# SH3 domain-binding glutamic acid-rich-like protein 1 (SH3BGRL) in Felis catus

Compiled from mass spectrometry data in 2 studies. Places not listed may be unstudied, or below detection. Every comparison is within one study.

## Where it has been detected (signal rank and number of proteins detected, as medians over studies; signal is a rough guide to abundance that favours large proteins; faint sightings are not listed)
- connective tissue; no. 280 of 1800 (1 study)
- renal medulla; no. 1100 of 2400 (1 study)
- renal cortex; no. 1400 of 2600 (1 study)